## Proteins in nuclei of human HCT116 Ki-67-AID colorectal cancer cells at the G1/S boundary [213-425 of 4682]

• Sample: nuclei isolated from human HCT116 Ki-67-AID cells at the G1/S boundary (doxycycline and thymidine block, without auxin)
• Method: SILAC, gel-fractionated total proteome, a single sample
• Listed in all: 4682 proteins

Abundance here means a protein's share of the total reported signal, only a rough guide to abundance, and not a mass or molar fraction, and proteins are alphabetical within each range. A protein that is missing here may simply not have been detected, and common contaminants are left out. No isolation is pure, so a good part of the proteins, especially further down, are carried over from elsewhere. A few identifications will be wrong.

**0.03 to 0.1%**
Multidrug resistance-associated protein 1 (ABCC1) [P33527]; ATP-binding cassette sub-family D member 3 (ABCD3) [P28288]; Palmitoyl-protein thioesterase ABHD10, mitochondrial (ABHD10) [Q9NUJ1]; Apoptotic chromatin condensation inducer in the nucleus (ACIN1) [Q9UKV3]; Fatty acid CoA ligase Acsl3 (ACSL3) [O95573]; Long-chain-fatty-acid--CoA ligase 5 (ACSL5) [Q9ULC5]; Adenylate kinase 2, mitochondrial (AK2) [P54819]; AP-1 complex subunit mu-2 (AP1M2) [Q9Y6Q5]; AP-2 complex subunit alpha-1 (AP2A1) [O95782]; DNA repair nuclease/redox regulator APEX1 (APEX1) [P27695]; Apoptosis inhibitor 5 (API5) [Q9BZZ5]; Aspartyl/asparaginyl beta-hydroxylase (ASPH) [Q12797]; ATP synthase F(1) complex subunit gamma, mitochondrial (ATP5F1C) [P36542]; Bromodomain adjacent to zinc finger domain protein 1A (BAZ1A) [Q9NRL2]; Tyrosine-protein kinase BAZ1B (BAZ1B) [Q9UIG0]; Ribosome biogenesis protein BOP1 (BOP1) [Q14137]; Ribosome biogenesis protein BRX1 homolog (BRIX1) [Q8TDN6]; Basigin (BSG) [P35613]; Cullin-associated NEDD8-dissociated protein 1 (CAND1) [Q86VP6]; Calnexin (CANX) [P27824]; Catalase (CAT) [P04040].
T-complex protein 1 subunit beta (CCT2) [P78371]; T-complex protein 1 subunit gamma (CCT3) [P49368]; T-complex protein 1 subunit theta (CCT8) [P50990]; Cleavage and polyadenylation specificity factor subunit 1 (CPSF1) [Q10570]; Rootletin (CROCC) [Q5TZA2]; Small ribosomal subunit protein mS29 (DAP3) [P51398]; DNA damage-binding protein 1 (DDB1) [Q16531]; Probable ATP-dependent RNA helicase DDX17 (DDX17) [Q92841]; ATP-dependent RNA helicase DDX18 (DDX18) [Q9NVP1]; 2,4-dienoyl-CoA reductase [(3E)-enoyl-CoA-producing], mitochondrial (DECR1) [Q16698]; Protein DEK (DEK) [P35659]; H/ACA ribonucleoprotein complex subunit DKC1 (DKC1) [O60832]; DnaJ homolog subfamily C member 11 (DNAJC11) [Q9NVH1]; Deoxynucleotidyltransferase terminal-interacting protein 2 (DNTTIP2) [Q5QJE6]; Dolichol-phosphate mannosyltransferase subunit 1 (DPM1) [O60762]; Delta(3,5)-Delta(2,4)-dienoyl-CoA isomerase, mitochondrial (ECH1) [Q13011]; Enoyl-CoA delta isomerase 1, mitochondrial (ECI1) [P42126]; Elongation factor 1-beta (EEF1B2) [P24534]; Elongation factor 2 (EEF2) [P13639]; Eukaryotic initiation factor 4A-III (EIF4A3) [P38919]; Eukaryotic translation initiation factor 6 (EIF6) [P56537].
Extended synaptotagmin-1 (ESYT1) [Q9BSJ8]; Electron transfer flavoprotein subunit beta (ETFB) [P38117]; Persulfide dioxygenase ETHE1, mitochondrial (ETHE1) [O95571]; FAS-associated factor 2 (FAF2) [Q96CS3]; Protein FAM3C (FAM3C) [Q92520]; Phenylalanine--tRNA ligase alpha subunit (FARSA) [Q9Y285]; Flap endonuclease 1 (FEN1) [P39748]; pre-rRNA 2'-O-ribose RNA methyltransferase FTSJ3 (FTSJ3) [Q8IY81]; Far upstream element-binding protein 1 (FUBP1) [Q96AE4]; Lysosomal alpha-glucosidase (GAA) [P10253]; Golgi apparatus protein 1 (GLG1) [Q92896]; Guanine nucleotide-binding protein G(I)/G(S)/G(T) subunit beta-1 (GNB1) [P62873]; Guanine nucleotide-binding protein G(I)/G(S)/G(T) subunit beta-2 (GNB2) [P62879]; Aspartate aminotransferase, mitochondrial (GOT2) [P00505]; General transcription factor 3C polypeptide 1 (GTF3C1) [Q12789]; Histone H1.0 (H1-0) [P07305]; Histone H1.2 (H1-2) [P16403]; Trifunctional enzyme subunit beta, mitochondrial (HADHB) [P55084]; Hexokinase-1 (HK1) [P19367]; Heterogeneous nuclear ribonucleoprotein A0 (HNRNPA0) [Q13151]; Heterogeneous nuclear ribonucleoprotein D0 (HNRNPD) [Q14103].
Heterogeneous nuclear ribonucleoprotein H3 (HNRNPH3) [P31942]; Heterogeneous nuclear ribonucleoprotein U-like protein 2 (HNRNPUL2) [Q1KMD3]; Heterochromatin protein 1-binding protein 3 (HP1BP3) [Q5SSJ5]; Isocitrate dehydrogenase [NAD] subunit alpha, mitochondrial (IDH3A) [P50213]; 2-hydroxyacyl-CoA lyase 2 (ILVBL) [A1L0T0]; MICOS complex subunit MIC60 (IMMT) [Q16891]; U3 small nucleolar ribonucleoprotein protein IMP3 (IMP3) [Q9NV31]; Integrin alpha-2 (ITGA2) [P17301]; Integrin alpha-3 (ITGA3) [P26006]; Integrin alpha-6 (ITGA6) [P23229]; Protein ITPRID2 (ITPRID2) [P28290]; Mitochondrial proton/calcium exchanger protein (LETM1) [O95202]; Galectin-3-binding protein (LGALS3BP) [Q08380]; Lon protease homolog, mitochondrial (LONP1) [P36776]; DNA replication licensing factor MCM2 (MCM2) [P49736]; DNA replication licensing factor MCM4 (MCM4) [P33991]; DNA replication licensing factor MCM5 (MCM5) [P33992]; DNA replication licensing factor MCM6 (MCM6) [Q14566]; Midasin (MDN1) [Q9NU22]; NAD-dependent malic enzyme, mitochondrial (ME2) [P23368]; Mannosyl-oligosaccharide glucosidase (MOGS) [Q13724].
Unconventional myosin-Ic (MYO1C) [O00159]; Nucleolin (NCL) [P19338]; BOS complex subunit NCLN (NCLN) [Q969V3]; NADH dehydrogenase [ubiquinone] 1 alpha subcomplex subunit 10, mitochondrial (NDUFA10) [O95299]; NADH dehydrogenase [ubiquinone] 1 alpha subcomplex subunit 13 (NDUFA13) [Q9P0J0]; NADH dehydrogenase [ubiquinone] 1 alpha subcomplex subunit 9, mitochondrial (NDUFA9) [Q16795]; NADH dehydrogenase [ubiquinone] iron-sulfur protein 2, mitochondrial (NDUFS2) [O75306]; NADH dehydrogenase [ubiquinone] flavoprotein 1, mitochondrial (NDUFV1) [P49821]; Nucleolar complex protein 4 homolog (NOC4L) [Q9BVI4]; Nucleolar protein 6 (NOL6) [Q9H6R4]; Nucleolar and coiled-body phosphoprotein 1 (NOLC1) [Q14978]; BOS complex subunit NOMO2 (NOMO2/NOMO3) [Q5JPE7]; 28S rRNA (cytosine(4447)-C(5))-methyltransferase (NOP2) [P46087]; 5'-nucleotidase (NT5E) [P21589]; Cleavage and polyadenylation specificity factor subunit 5 (NUDT21) [O43809]; Nuclear pore complex protein Nup133 (NUP133) [Q8WUM0]; Nucleoporin NUP188 (NUP188) [Q5SRE5]; Nuclear pore complex protein Nup93 (NUP93) [Q8N1F7]; Nuclear pore complex protein Nup98-Nup96 (NUP98) [P52948]; Ornithine aminotransferase, mitochondrial (OAT) [P04181]; 2-oxoglutarate dehydrogenase complex component E1 (OGDH) [Q02218].
Polyadenylate-binding protein 1 (PABPC1/PABPC3) [P11940]; Prenylcysteine oxidase 1 (PCYOX1) [Q9UHG3]; Protein disulfide-isomerase A4 (PDIA4) [P13667]; [Pyruvate dehydrogenase [acetyl-transferring]]-phosphatase 1, mitochondrial (PDP1) [Q9P0J1]; Sister chromatid cohesion protein PDS5 homolog A (PDS5A) [Q29RF7]; Pescadillo homolog (PES1) [O00541]; Serine/threonine-protein phosphatase PGAM5, mitochondrial (PGAM5) [Q96HS1]; Plakophilin-3 (PKP3) [Q9Y446]; Plastin-3 (PLS3) [P13797]; Mitochondrial-processing peptidase subunit alpha (PMPCA) [Q10713]; Mitochondrial-processing peptidase subunit beta (PMPCB) [O75439]; DNA-directed RNA polymerase I subunit RPA1 (POLR1A) [O95602]; DNA-directed RNA polymerase II subunit RPB1 (POLR2A) [P24928]; NADPH--cytochrome P450 reductase (POR) [P16435]; Peptidyl-prolyl cis-trans isomerase A (PPIA) [P62937]; Peptidyl-prolyl cis-trans isomerase B (PPIB) [P23284]; Periplakin (PPL) [O60437]; Serine/threonine-protein phosphatase PP1-alpha catalytic subunit (PPP1CA) [P62136]; Peroxiredoxin-4 (PRDX4) [Q13162]; Peroxiredoxin-5, mitochondrial (PRDX5) [P30044]; Glucosidase 2 subunit beta (PRKCSH) [P14314].
Small ribosomal subunit protein mS39 (PTCD3) [Q96EY7]; Prostaglandin E synthase 2 (PTGES2) [Q9H7Z7]; Poly(U)-binding-splicing factor PUF60 (PUF60) [Q9UHX1]; Periodic tryptophan protein 2 homolog (PWP2) [Q15269]; Ras-related protein Rab-10 (RAB10) [P61026]; Ras-related protein Rab-11B (RAB11B) [Q15907]; Ras-related protein Rab-1A (RAB1A) [P62820]; Ras-related protein Rab-2A (RAB2A) [P61019]; Ras-related protein Rab-6A (RAB6A) [P20340]; Ras-related protein Rab-7a (RAB7A) [P51149]; Ran GTPase-activating protein 1 (RANGAP1) [P46060]; Ras-related protein Rap-1b (RAP1B/RAP1BL) [P61224]; Histone-binding protein RBBP4 (RBBP4) [Q09028]; RNA-binding protein 14 (RBM14) [Q96PK6]; RNA-binding protein 39 (RBM39) [Q14498]; RNA-binding motif protein, X chromosome (RBMX) [P38159]; Protein RCC2 (RCC2) [Q9P258]; Large ribosomal subunit protein uL16 (RPL10) [P27635]; Large ribosomal subunit protein eL13 (RPL13) [P26373]; Large ribosomal subunit protein eL14 (RPL14) [P50914]; Large ribosomal subunit protein eL15 (RPL15) [P61313].
Large ribosomal subunit protein uL22 (RPL17) [P18621]; Large ribosomal subunit protein eL22 (RPL22) [P35268]; Ribosomal protein eL22-like (RPL22L1) [Q6P5R6]; Large ribosomal subunit protein eL27 (RPL27) [P61353]; Large ribosomal subunit protein uL3 (RPL3) [P39023]; Large ribosomal subunit protein eL30 (RPL30) [P62888]; Large ribosomal subunit protein eL36 (RPL36) [Q9Y3U8]; Large ribosomal subunit protein eL8 (RPL7A) [P62424]; Large ribosomal subunit protein uL6 (RPL9) [P32969]; Large ribosomal subunit protein uL10 (RPLP0) [P05388]; Small ribosomal subunit protein eS10 (RPS10/RPS10P5) [P46783]; Small ribosomal subunit protein uS15 (RPS13) [P62277]; Small ribosomal subunit protein eS1 (RPS3A) [P61247]; Small ribosomal subunit protein uS7 (RPS5) [P46782]; Small ribosomal subunit protein uS4 (RPS9) [P46781]; RRP12-like protein (RRP12) [Q5JTH9]; Ribosome biogenesis regulatory protein homolog (RRS1) [Q15050]; Reticulon-4 (RTN4) [Q9NQC3]; RNA transcription, translation and transport factor protein (RTRAF) [Q9Y224]; RuvB-like 1 (RUVBL1) [Q9Y265]; RuvB-like 2 (RUVBL2) [Q9Y230].
Sec1 family domain-containing protein 1 (SCFD1) [Q8WVM8]; Selenide, water dikinase 1 (SEPHS1) [P49903]; Septin-7 (SEPTIN7) [Q16181]; Sideroflexin-1 (SFXN1) [Q9H9B4]; Sideroflexin-3 (SFXN3) [Q9BWM7]; Monocarboxylate transporter 4 (SLC16A3) [O15427]; Mitochondrial dicarboxylate carrier (SLC25A10) [Q9UBX3]; Mitochondrial 2-oxoglutarate/malate carrier protein (SLC25A11) [Q02978]; SWI/SNF-related matrix-associated actin-dependent regulator of chromatin subfamily A member 4 (SMARCA4) [P51532]; SWI/SNF complex subunit SMARCC1 (SMARCC1) [Q92922]; Structural maintenance of chromosomes protein 1A (SMC1A) [Q14683]; Structural maintenance of chromosomes protein 3 (SMC3) [Q9UQE7]; Structural maintenance of chromosomes flexible hinge domain-containing protein 1 (SMCHD1) [A6NHR9]; WD40 repeat-containing protein SMU1 (SMU1) [Q2TAY7]; U2 small nuclear ribonucleoprotein A' (SNRPA1) [P09661]; Small nuclear ribonucleoprotein Sm D3 (SNRPD3) [P62318]; Serine/arginine-rich splicing factor 1 (SRSF1) [Q07955]; Serine/arginine-rich splicing factor 10 (SRSF10) [O75494]; Serine/arginine-rich splicing factor 3 (SRSF3) [P84103]; Translocon-associated protein subunit delta (SSR4) [P51571]; Dolichyl-diphosphooligosaccharide--protein glycosyltransferase subunit STT3A (STT3A) [P46977].
Dolichyl-diphosphooligosaccharide--protein glycosyltransferase subunit STT3B (STT3B) [Q8TCJ2]; SUN domain-containing protein 1 (SUN1) [O94901]; FAST kinase domain-containing protein 4 (TBRG4) [Q969Z0]; Tight junction protein 1 (TJP1) [Q07157]; Transketolase (TKT) [P29401]; Talin-1 (TLN1) [Q9Y490]; Transmembrane emp24 domain-containing protein 10 (TMED10) [P49755]; Transmembrane emp24 domain-containing protein 9 (TMED9) [Q9BVK6]; Transmembrane protein 33 (TMEM33) [P57088]; Transmembrane protein 43 (TMEM43) [Q9BTV4]; Mitochondrial import receptor subunit TOM40 homolog (TOMM40) [O96008]; DNA topoisomerase 1 (TOP1) [P11387]; Tripartite motif-containing protein 72 (TRIM72) [Q6ZMU5]; E3 ubiquitin-protein ligase TRIP12 (TRIP12) [Q14669]; tRNA methyltransferase 10 homolog C (TRMT10C) [Q7L0Y3]; Transformation/transcription domain-associated protein (TRRAP) [Q9Y4A5]; Tubulin beta chain (TUBB) [P07437]; Thioredoxin domain-containing protein 5 (TXNDC5) [Q8NBS9]; UDP-glucose:glycoprotein glucosyltransferase 1 (UGGT1) [Q9NYU2]; Small subunit processome component 20 homolog (UTP20) [O75691]; WD repeat-containing protein 3 (WDR3) [Q9UNX4].
Exportin-1 (XPO1) [O14980]; 5'-3' exoribonuclease 2 (XRN2) [Q9H0D6]; 14-3-3 protein epsilon (YWHAE) [P62258].